## Bacteroides thetaiotaomicron Translation initiation factor IF-2 (infB)

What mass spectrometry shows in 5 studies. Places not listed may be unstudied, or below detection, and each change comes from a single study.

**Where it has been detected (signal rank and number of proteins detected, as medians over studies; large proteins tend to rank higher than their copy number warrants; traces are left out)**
* cultured cells | no. 250 of 1900 (4 studies, 64 to 280)
* cultured cells (Bacteroides thetaiotaomicron with Agathobacter rectalis) | no. 280 of 2000 (1 study)

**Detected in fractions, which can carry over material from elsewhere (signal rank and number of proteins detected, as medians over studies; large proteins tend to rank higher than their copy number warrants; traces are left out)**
* cultured cells, membranes | no. 340 of 3200 (1 study)

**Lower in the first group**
* egg-white protein vs glucose as sole carbon source — Bacteroides thetaiotaomicron VPI-5482 cultures in minimal medium — 1.8-fold (n=3)
* mucin vs glucose as sole carbon source — Bacteroides thetaiotaomicron VPI-5482 cultures in minimal medium — 1.6-fold (n=3)
* soy protein vs glucose as sole carbon source — Bacteroides thetaiotaomicron VPI-5482 cultures in minimal medium — 1.5-fold (n=3)